Probable O-antigen/lipopolysaccharide transport ATP-binding protein ABC transporter RfbE (rfbE), Mycobacterium tuberculosis

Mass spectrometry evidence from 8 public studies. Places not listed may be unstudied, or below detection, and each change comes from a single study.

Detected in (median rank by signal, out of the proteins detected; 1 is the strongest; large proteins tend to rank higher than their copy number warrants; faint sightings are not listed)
* cultured cells	#1200 of 2500 (7 studies, 340 to 1400)

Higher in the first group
* Mycobacterium tuberculosis H37Rv cultures in Sauton's medium; zinc-limited vs zinc-replete medium: 12× (n=3)
* Mycobacterium tuberculosis H37Ra cells grown in 7H9 medium with OADC; corramycin (0.125x MIC, 5 d) vs DMSO: 1.6× (n=4)